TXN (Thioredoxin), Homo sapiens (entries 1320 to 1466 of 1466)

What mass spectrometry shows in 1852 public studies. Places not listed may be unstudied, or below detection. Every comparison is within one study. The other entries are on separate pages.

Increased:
10 µM TBBPA vs DMSO (8 days) [in vitro differentiated human SGBS adipocytes]: 2.3x (n=4)
FT671 vs DMSO, undifferentiated [human SH-SY5Y neuroblastoma cells]: 1.6x (n=3)
abrocitinib 4 weeks vs before treatment, lesional skin [skin tape strips from adults with moderate-to-severe atopic dermatitis, abrocitinib arm]: 2.6x (n=11)
postoperative leakage vs no leakage, day 3 after surgery [postoperative abdominal drain fluid from patients after pancreatic surgery]: 2x (n=14)
early-onset Alzheimer's disease vs age-matched cognitively unimpaired younger controls [post-mortem middle temporal lobe grey matter from human donors]: 1.9x (n=11)
TNF plus cycloheximide (4 h) vs before treatment [culture supernatant of human THP-1 cells]: 1.7x (n=4)
TNF plus cycloheximide (24 h) vs before treatment [culture supernatant of human THP-1 cells]: 1.9x (n=4)
LPS + IFNγ (48 h) vs PBS control [PMA-differentiated human THP-1 macrophages]: 4.4x (n=4)
squamous cell carcinoma vs basal cell carcinoma [tumour interstitial fluid from human skin tumour biopsies]: 2x (n=7)
TBXT-inhibiting DARPin D4 vs control DARPin E3_5, both with IGFBP3 knockout [human UM-Chor1 chordoma cells expressing Cas9]: 1.9x (n=3)
reconditioning with whole blood vs decellularized [tissue-engineered human veins]: 5x (n=15)

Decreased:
22Rv1 prostate cancer cells vs benign RWPE-1 cells, both in MEM [human 22Rv1 prostate cancer cells vs human RWPE-1 benign prostate epithelial cells]: 2.5x (n=3)
actinomycin D + nutlin-3a vs untreated [human A549 lung carcinoma cells (lysate)]: 1.8x (n=3)
Crohn's disease affected area vs control [ascending colon biopsies from pediatric patients]: 2.2x (n=32)
ulcerative colitis affected area vs control [ascending colon biopsies from pediatric patients]: 2.1x (n=30)
osteogenic induction for 14 days vs growth medium (day 0), mock control cells [human ASC/TERT1 adipose-derived mesenchymal stem cells carrying an empty vector]: 1.9x (n=3)
adipogenic differentiation (14 days) vs undifferentiated [human bone marrow-derived mesenchymal stromal cells expanded in culture]: 1.8x (n=5)
bone marrow (immature) reticulocytes vs circulating reticulocytes [human bone marrow reticulocytes vs human circulating reticulocytes isolated from peripheral blood]: 2.7x (n=4)
oral squamous cell carcinoma vs normal-looking adjacent mucosa [buccal mucosa tissue of human patients]: 4.7x (n=4)
development group (neonates and infants) vs children and adults [brain microvessels isolated from post-mortem human cortex]: 2.5x (n=10)
inflamed Crohn's disease vs non-IBD control [colon mucosa from surgical resections of humans]: 1.9x (n=8)
rosiglitazone vs solvent control [adipocytes differentiated in culture from stromal vascular fraction cells of human subcutaneous adipose tissue]: 3.1x (n=7)
embryoid bodies vs iPSCs [embryoid bodies differentiated from human hi12 iPSCs vs human hi12 induced pluripotent stem cells]: 1.8x (n=3)
Barrett's esophagus vs normal esophagus [esophageal biopsies from humans]: 4.4x (n=5)
cPDS vs untreated [human HEK293T cells]: 1.6x (n=5)
AIFM1 knockout vs wild type [AIFM1 complex size-exclusion fractions (100-200 kDa) of lysates from human HEK293T cells]: quantified only in Wild type (n=4)
MG132 vs DMSO in complete medium [human HEK293T cells]: 2.1x (n=4)
MG132 vs DMSO in cysteine-free medium [human HEK293T cells]: 2.2x (n=4)
MG132 (from 2 h after infection) vs no MG132, in vaccinia virus infection at 12 h [human HFFF-TERT fibroblasts]: 1.5x (n=3)
miR-940 overexpression vs control pre-miR transfection [human HT-1080 fibrosarcoma cells]: 2.2x (n=4)
25 µM mitragynine (24 h) vs DMSO vehicle [human HT-29 colorectal adenocarcinoma cells]: 1.5x (n=5)
50 µM mitragynine (24 h) vs DMSO vehicle [human HT-29 colorectal adenocarcinoma cells]: 2.1x (n=5)
FAM134A/B/C triple knockout vs wild type [day-12 induced neurons derived from human H9 embryonic stem cells]: 1.3x (n=3)
FAM134A/B/C, TEX264 and CCPG1 quintuple knockout vs wild type [day-12 induced neurons derived from human H9 embryonic stem cells]: 1.4x (n=3)
ATG12 knockout vs wild type [day-12 induced neurons derived from human H9 embryonic stem cells]: 1.5x (n=3)
aneurysm tissue without thrombus vs control aorta [infrarenal abdominal aorta tissue from human adults]: 1.6x (n=5)
lesional psoriasis skin vs healthy control skin [laser-microdissected inner epidermis (excluding stratum corneum) of human skin biopsies]: 1.9x (n=8)
day 60 vs day 5 of maturation, cTnC D65A mutant [human iPSC-derived cardiomyocytes]: 2.1x (n=3)
day 5 vs day 3 of doxycycline-induced NGN3 differentiation [human NGN3-inducible iPSC-derived neurons (NGN3m line) differentiated in culture]: 2.9x (n=3)
HSV-1 (MOI 1, 5 days) vs mock infection [human iPSC-derived (KOLF2.1J) neurons differentiated for 21 days]: 1.6x (n=3)
day 17 of differentiation vs day 0 iPSCs [human Ff-I01 iPSCs differentiated into hepatocyte-like cells in 2D culture]: 1.9x (n=2)
chromophobe renal cell carcinoma tumour vs adjacent healthy kidney tissue [adjacent non-tumour kidney tissue from patients with chromophobe renal cell carcinoma]: 1.8x (n=10)
diabetic kidney disease vs non-diseased kidney [formalin-fixed paraffin-embedded kidney explant tissue from humans]: 1.7x (n=5)
differentiation day 3 (72 h) vs proliferating myoblasts (day -1) [immortalized human KM155C25 skeletal muscle satellite cells]: 1.4x (n=3)
differentiation day 4 (96 h) vs proliferating myoblasts (day -1) [immortalized human KM155C25 skeletal muscle satellite cells]: 1.6x (n=3)
LNCaP prostate cancer cells vs benign RWPE-1 cells, both in MEM [human LNCaP prostate cancer cells vs human RWPE-1 benign prostate epithelial cells]: 2.8x (n=3)
co-culture with MDA-MB-231 cells (24 h, Transwell) vs culture alone [human MCF7 breast cancer cells]: 1.4x (n=3)
CAF-induced MDSC vs immature dendritic cells [monocyte-derived myeloid cells from healthy human blood donors]: 3.2x (n=3)
500 nM brequinar (24 h) vs DMSO [human PaTu-8902 pancreatic cancer cells]: 1.5x (n=3)
5 uM brequinar (24 h) vs DMSO [human PaTu-8902 pancreatic cancer cells]: 1.5x (n=3)
500 nM brequinar (7 days) vs DMSO [human PaTu-8902 pancreatic cancer cells]: 1.5x (n=3)
5 uM brequinar (7 days) vs DMSO [human PaTu-8902 pancreatic cancer cells]: 1.3x (n=3)
PC3 prostate cancer cells vs benign RWPE-1 cells, both in MEM [human PC3 prostate cancer cells vs human RWPE-1 benign prostate epithelial cells]: 3.5x (n=3)
day 18 vs day 0 of neuronal induction, 3D culture [human ReNcell neural stem cells differentiated into neurons]: 1.6x (n=2)
fixed for 20 min (1) vs fresh [single human RKO cells]: 1.6x (n=17)
retinoic acid in 10% FBS for 6 days vs undifferentiated [human SH-SY5Y neuroblastoma cells]: 1.7x (n=3)
keloid scar vs adjacent normal skin [normal skin tissue adjacent to keloid scars from patients]: 2.4x (n=6)
2 days after wounding vs 1 day after wounding [full-thickness skin biopsies from leg wounds of healthy older adults]: 1.6x (n=14)
7 days after wounding vs 1 day after wounding [full-thickness skin biopsies from leg wounds of healthy older adults]: 1.4x (n=14)
4 days vs 0 min of differentiation [human pluripotent stem cells differentiating into cerebral organoids]: 1.3x (n=4)
Sertoli cell only syndrome vs obstructive azoospermia with normal spermatogenesis [formalin-fixed paraffin-embedded testis biopsies from men with azoospermia]: 1.6x (n=9)
Sertoli cell only syndrome vs hypospermatogenesis [formalin-fixed paraffin-embedded testis biopsies from men with azoospermia]: 1.5x (n=9)

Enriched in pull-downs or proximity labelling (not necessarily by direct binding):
CAR-BirA BioID vs control construct [streptavidin pull-downs from human 16HBE bronchial epithelial cells]: 60x (n=4)
GST-Spike tail (1237-1273) pull-down vs GST alone [glutathione-Sepharose pull-downs from human 293T cell lysate]: 29x (n=3)
KRAS G12V PhastID pull-down vs no-bait control [PhastID proximity-labeling streptavidin pull-downs from human A549 cells]: 3.1x (n=3)
full-length MKLP2-GFP pull-down vs GFP alone [GFP pull-downs from human cells]: 2.2x (n=3)
COA7-Flag pull-down vs wild-type control, Triton X-100 [anti-FLAG pull-downs from human cultured cells]: 4.6x (n=3)
IL-12alpha co-IP vs empty vector, both UV-irradiated [co-immunoprecipitates from transfected human cells]: 2.9x (n=3)
IL-23alpha co-IP vs empty vector, both UV-irradiated [co-immunoprecipitates from transfected human cells]: 4.6x (n=3)
NDUFAF5-HA pull-down vs mock [anti-HA pull-downs from cultured human cells]: quantified only in NDUFAF5-HA (n=5)
TurboID-KCNK3 pull-down vs YFP or empty-vector control [streptavidin pull-downs of biotinylated proteins from human cells expressing TurboID constructs]: 2.4x (n=4)
BioID2-CRBN pull-down vs control [streptavidin pull-downs of biotinylated proteins from cultured human epithelial cells expressing BioID2 constructs]: 2.1x (n=5)
Sid bait pull-down vs resin without bait, untreated cells [Sid-bait resin pull-downs from human cultured cells]: 7.9x (n=3)
Sid bait pull-down vs resin without bait, monensin-treated cells [Sid-bait resin pull-downs from human cultured cells]: 5.4x (n=3)
UXT BioID vs EGFP BioID, with FBS [streptavidin pull-downs of BioID-labelled proteins from human Flp-In T-REx 293 cells]: quantified only in UXT FBS (n=3)
UXT BioID vs EGFP BioID, starvation [streptavidin pull-downs of BioID-labelled proteins from human Flp-In T-REx 293 cells]: quantified only in UXT starved (n=3)
BioID2-CLUH vs GFP-BioID2 [streptavidin pull-downs of biotinylated proteins from human HCT116 cells]: 2.1x (n=3)
HUWE1 pull-down vs IgG control, parental cells [immunoprecipitates from parental human HCT116 cells]: quantified only in Parental HUWE1 IP (n=3)
HUWE1 pull-down vs IgG control, HUWE1-WT cells [immunoprecipitates from human HCT116 cells with the wild-type HUWE1 cysteine re-introduced at the endogenous locus]: quantified only in WT HUWE1 IP (n=3)
ZC3H4-TurboID pull-down vs wild-type control pull-down [streptavidin pull-downs from human HCT116 cells]: 2.3x (n=5)
EdU-biotin nascent DNA pull-down vs no biotin-azide control [nascent DNA iPOND pull-downs from human HCT116 cells]: 3.4x (n=3)
RNPS1 C-terminal deletion-TurboID vs NLS-TurboID control [streptavidin pull-downs of biotinylated proteins from human HEK293 Flp-In T-REx cells expressing FLAG-TurboID constructs]: 2.5x (n=4)
hydroxylamine-treated (S-palmitoylated protein enrichment) vs no hydroxylamine control [acyl-biotin exchange streptavidin pull-downs from human HEK293 cells]: quantified only in hydroxylamine (n=4)
GFP-TDIF short pull-down vs GFP alone [GFP-Trap pull-downs from human HEK293T cells transfected with GFP]: 2.9x (n=3)
TurboID-FOXQ1 pull-down vs TurboID alone [streptavidin pull-downs from human HEK293T cells expressing TurboID, treated with biotin]: 4.6x (n=4)
TMEM192-3xHA vs TMEM192-2xFLAG IP, in parental cells [lysosome immunoprecipitations from human 293T cells expressing tagged TMEM192]: 4.9x (n=4)
NLRP1-FLAG pull-down vs GFP-FLAG pull-down [anti-FLAG pull-downs from human HEK293T cells expressing NLRP1-FLAG vs anti-FLAG pull-downs from human HEK293T cells expressing GFP-FLAG]: 6.2x
HA-NS1 (F103/M106, G184) pull-down vs untransfected control [anti-HA pull-downs from human HEK293T cells]: 4.6x (n=4)
WEL028 (1 µM, 48 h) probe pull-down vs DMSO vehicle, FES S700C knock-in [WEL028 probe streptavidin pull-downs from human HL-60 cells differentiated towards macrophages with PMA (16 nM, 48 h)]: quantified only in S700C WEL028 (n=3)
IRE1β-TurboID vs V5-TurboID control, both with tunicamycin [streptavidin pull-downs of biotinylated proteins from human HMC-1.2 mast cell leukemia cells expressing IRE1β-TurboID vs streptavidin pull-downs of biotinylated proteins from human HMC-1.2 mast cell leukemia cells expressing V5-TurboID]: 2.1x (n=3)
Kv1.3-TurboID fusion pull-down vs non-TurboID control pull-down [streptavidin pull-downs of biotinylated proteins from human Jurkat T cells]: 3.2x (n=3)
673A-MA probe pull-down vs DMSO no-probe control [streptavidin pull-downs from human cells with doxycycline-induced NRAS Q61R expression after 14 days of senescence induction]: 7x (n=4)
anti-ORF1p pull-down vs mouse IgG pull-down [pull-downs from Krukenberg carcinoma tumor tissue (ovary) of a patient, second affinity capture set with RNasin]: quantified only in anti-ORF1p (n=3)
HA-FLAG-CCNF pull-down vs HA-FLAG-TBC1D7 pull-down [anti-HA pull-downs from human SH-SY5Y cells stably expressing HA-FLAG-tagged proteins]: 2.8x (n=3)
5' cap0 ssRNA vs 5' hydroxyl ssRNA [nucleic acid affinity pull-downs from lysates of human THP-1 cells]: 2.5x (n=3)
5' cap0 dsRNA vs 5' hydroxyl dsRNA [nucleic acid affinity pull-downs from lysates of human THP-1 cells]: 5.5x (n=4)
G3BP1-APEX vs NES-APEX pull-down, both with QUMA-1 and arsenate stress [streptavidin pull-downs of APEX-biotinylated proteins from tetracycline-induced human U2OS cells under sodium arsenate stress]: 2.8x (n=4)
FRS2-APEX2 pull-down vs FRS2-mNeonGreen no-APEX control, in serum-free medium [streptavidin pull-downs of biotin-phenol-labeled proteins from human UW228 medulloblastoma cells expressing FRS2 fusions]: 8.3x (n=3)

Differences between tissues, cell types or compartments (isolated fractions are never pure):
embryonal carcinoma cells vs foreskin fibroblasts [Homo sapiens]: 2.2x lower (n=3)
late vs early endosomes, infected without amphotericin B [Homo sapiens A549 cells]: 1.9x higher (n=3)
anion exchange late peak vs protein extract [guanidine-HCl extracts of thoracic aortic aneurysm tissue from patients]: 4.7x lower (n=3)
anion exchange early peak vs protein extract [guanidine-HCl extracts of thoracic aortic aneurysm tissue from patients]: 2.1x lower (n=3)
anion exchange late peak vs early peak [guanidine-HCl extracts of thoracic aortic aneurysm tissue from patients]: 2.1x lower (n=3)
heparin cation exchange peak vs protein extract [guanidine-HCl extracts of thoracic aortic aneurysm tissue from patients]: 3.4x lower (n=4)
density fraction 4 (endo-lysosomal-enriched EVs) vs fraction 1 (plasma membrane-enriched EVs) [extracellular vesicles isolated by density gradient from postmortem brain tissue of individuals with Alzheimer's disease]: 1.9x lower (n=8)
density fraction 8 vs fraction 1 [extracellular vesicles isolated by density gradient from postmortem brain tissue of individuals with Alzheimer's disease]: 2.4x lower (n=5)
CAF secretome vs colorectal cancer cell secretome [Homo sapiens culture medium]: 1.8x lower (n=9)
P1 subpopulation vs unfractionated bulk sEVs [Homo sapiens cardiac progenitor cells extracellular vesicles]: 2.1x higher (n=4)
P2 subpopulation vs unfractionated bulk sEVs [Homo sapiens cardiac progenitor cells extracellular vesicles]: 1.7x lower (n=4)
P1 vs P2 subpopulation [small extracellular vesicles from human cardiac progenitor cell cultures, SEC-separated]: 4x higher (n=4)
nucleus vs cytosol, resting cells [Homo sapiens CD4+ T cells]: 5.1x lower (n=3)
membrane/organelle fraction vs cytosol, resting cells [Homo sapiens CD4+ T cells]: 3.3x lower (n=3)
nucleus vs cytoplasm in mock-infected cells [Homo sapiens cultured cells]: 4.5x lower (n=4)
embryonic stem cells vs foreskin fibroblasts [Homo sapiens]: 2.3x lower (n=3)
FOXJ1-positive vs FOXJ1-negative epithelium [laser-microdissected epithelial cells from human fallopian tube lesions and high-grade serous carcinoma]: 2.4x higher (n=25)
fibroblasts vs embryonic stem cells [Homo sapiens]: 1.9x lower (n=3)
fibroblasts vs iPSCs [Homo sapiens]: 2.3x higher (n=3)
foreskin fibroblasts vs H9 embryonic stem cells [Homo sapiens]: 2.2x higher (n=3)
foreskin fibroblasts vs HS980 embryonic stem cells [Homo sapiens]: 2.1x higher (n=3)
nuclear vs cytoplasmic fraction, mock-infected [Homo sapiens foreskin fibroblasts]: 14x lower (n=3)
HBMEC/ciB vs hCMEC/D3 plasma membrane [Homo sapiens plasma membrane]: 1.5x higher (n=3)
nuclear fraction vs cytoplasmic fraction [Homo sapiens HEK293F cells]: 3x lower (n=4)
microsomes vs cell lysate [human HEK293T cells expressing cleavable epitope-tagged REEP5]: 1.8x lower (n=3)
microsomes vs cell lysate [human HEK293T cells expressing cleavable epitope-tagged SEC61b]: 1.7x lower (n=3)
HLE cells vs PH5CH hepatocytes [Homo sapiens]: 1.6x lower (n=3)
HT-29 cells vs iPSCs [Homo sapiens]: 4.5x higher (n=3)
hiPS cells vs HEK293 cells, both carrying inducible KRAB-dCas9 [Homo sapiens]: 2x lower (n=3)
30,000 g pellet vs 10,000 g pellet [extracellular vesicles from conditioned medium of human Jurkat cells]: 1.6x higher (n=3)
100,000 g pellet vs 10,000 g pellet [extracellular vesicles from conditioned medium of human Jurkat cells]: 1.5x higher (n=3)
KURAMOCHI vs CAOV3 cells [Homo sapiens]: 3.3x lower (n=6)
MCF-7 vs HEK293 cells [Homo sapiens]: 2.3x higher (n=3)
MDA-MB-231 exosomes vs MCF7 exosomes [Homo sapiens extracellular vesicles]: 3x higher (n=4)
MoVes vs small EVs [extracellular vesicles from human MDA-MB-231 breast cancer cells]: 3.1x higher (n=3)
extracellular vesicle fraction vs soluble factor fraction [serum-free conditioned medium of human MRC5 lung fibroblasts]: 7.1x higher (n=5)
nucleus vs cytosol [human neural stem cells]: 2.1x lower (n=4)
hSYN1::dTomato+ neurons vs SOX2::EGFP+ progenitors at day 40 [Homo sapiens]: 1.4x higher (n=3)
islets vs exocrine tissue, non-pregnant [Homo sapiens]: 1.6x lower (n=6)
PC3 vs 22RV1 cells, both vehicle controls in full medium [Homo sapiens]: 1.9x lower (n=2)
red blood cells vs dermal interstitial fluid [Homo sapiens]: 2.3x higher (n=5)
regulatory T cells vs conventional CD4+ T cells [Homo sapiens]: 2.2x higher (n=3)
RKO cells vs iPSCs [Homo sapiens]: 1.5x higher (n=3)
SCC-25 cells vs HSC-6 cells [Homo sapiens]: 1.8x lower (n=3)
large extracellular vesicles vs cell lysate [human SW620 colorectal cancer cells]: 1.9x higher (n=3)
synovial fluid vs blood plasma [Homo sapiens]: 4.4x higher (n=9)
extracellular vesicles vs whole cell lysate [Homo sapiens trophectoderm stem cells]: 2x higher (n=6)

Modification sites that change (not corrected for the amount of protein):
K81 acetylation (P10599): HDAC3 knockout with catalytically inactive HDAC3 vs wild type [human HAP1 cells]: 1.4x lower (n=3)
K85 acetylation (P10599): HDAC3 knockout with catalytically inactive HDAC3 vs wild type [human HAP1 cells]: 1.5x lower (n=3)